== waaO Lipopolysaccharide glucosyltransferase WaaO, Escherichia coli [P27128] ==

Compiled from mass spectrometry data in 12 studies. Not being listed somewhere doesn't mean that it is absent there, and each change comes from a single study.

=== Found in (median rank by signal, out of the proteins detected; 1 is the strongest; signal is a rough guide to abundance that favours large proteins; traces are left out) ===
cultured cells (Escherichia coli with Escherichia virus T7) — #980 of 2700 (1 study)
cultured cells — #1300 of 2100 (7 studies, 300 to 1800)
biofilm — #1700 of 2600 (1 study)

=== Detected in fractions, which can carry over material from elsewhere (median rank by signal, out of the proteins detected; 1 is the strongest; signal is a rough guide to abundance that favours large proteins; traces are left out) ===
cultured cells, membrane vesicles, gradient fraction 6 — #280 of 2000 (1 study)
cultured cells, membrane vesicles, gradient fraction 5 — #280 of 2000 (1 study)
cultured cells, membrane vesicles, gradient fraction 4 — #300 of 2000 (1 study)
cultured cells, membrane vesicles, gradient fraction 7 — #300 of 2000 (1 study)
cultured cells, membrane vesicles, gradient fraction 3 — #310 of 1600 (1 study)
cultured cells, membranes — #350 of 2000 (1 study)
cultured cells, membrane vesicles, gradient fraction 8 — #370 of 2000 (1 study)
cultured cells, membrane vesicles — #340 of 1500 (1 study)
cultured cells, membrane vesicles, gradient fraction 11 — #400 of 1900 (1 study)

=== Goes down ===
Escherichia coli K-12 cells | editing-deficient IleRS vs wild-type IleRS, both with clpB deletion and valine added | 1.6× (n=4)
Escherichia coli K-12 cells | editing-deficient IleRS vs wild-type IleRS, both with clpB deletion and norvaline added | 1.5× (n=4)
Escherichia coli K-12 cells | valine added vs no addition, editing-deficient IleRS with clpB deletion | 1.5× (n=4)
Escherichia coli K-12 cells | norvaline added vs no addition, editing-deficient IleRS with clpB deletion | 1.5× (n=4)

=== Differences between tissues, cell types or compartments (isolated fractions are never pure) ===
Escherichia coli K-12 MG1655 cells grown in LB to early stationary phase | Tris/Triton X-100-soluble fraction vs Tris-soluble fraction | quantified only in Triton-soluble (n=3)